## Sus scrofa SCG5, Neuroendocrine protein 7B2

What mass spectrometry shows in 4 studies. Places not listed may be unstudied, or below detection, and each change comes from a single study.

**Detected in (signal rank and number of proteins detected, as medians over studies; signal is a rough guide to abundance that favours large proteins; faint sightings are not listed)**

  cerebrospinal fluid  rank 89 of 740 (1 study)
  pituitary gland  rank 1300 of 6400 (1 study)
  pancreas  rank 2700 of 6500 (2 studies, 2600 to 2800)
  caudate nucleus  rank 3400 of 5100 (1 study)
  cerebral cortex  rank 3200 of 4600 (1 study)